== Tb927.1.670, conserved protein, unknown function, Trypanosoma brucei ==

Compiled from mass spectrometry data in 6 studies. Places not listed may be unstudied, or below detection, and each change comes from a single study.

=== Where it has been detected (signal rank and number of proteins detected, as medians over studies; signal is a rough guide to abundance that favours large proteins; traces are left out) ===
bloodstream form	rank 1900 of 3900 (1 study)
bloodstream-form parasites (Trypanosoma brucei brucei with Mus musculus)	rank 2200 of 5300 (1 study)
cultured cells	rank 2100 of 3800 (2 studies, 1900 to 2200)

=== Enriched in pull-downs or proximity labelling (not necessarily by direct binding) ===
KAP68 pull-down vs wild-type control pull-down, in anti-tag immunoprecipitates from sonicated digitonin-enriched organelles of Trypanosoma brucei procyclic cells: 2.5× (n=4, technical repeats)
ALPH1-TurboID (endogenous) vs parental cells without TurboID, in streptavidin pull-downs from procyclic Trypanosoma brucei cells: quantified only in ALPH1 endogenous (n=2)